**XP_005672670.3 annexin A6 in Sus scrofa**

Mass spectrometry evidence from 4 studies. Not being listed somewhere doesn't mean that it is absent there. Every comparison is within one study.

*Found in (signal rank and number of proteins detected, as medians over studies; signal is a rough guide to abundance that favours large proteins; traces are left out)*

skeletal muscle (thigh); rank 100 of 1700 (1 study)
muscle satellite cells; rank 130 of 2700 (1 study)
mandibular alveolar bone; rank 49 of 400 (1 study)
skeletal muscle (upper arm); rank 100 of 1600 (1 study)
skeletal muscle; rank 110 of 1800 (2 studies, 110 to 120)
maxillary alveolar bone; rank 58 of 430 (1 study)
triceps brachii muscle; rank 120 of 950 (1 study)
biceps femoris muscle; rank 120 of 910 (1 study)
heart; rank 150 of 1300 (2 studies, 120 to 180)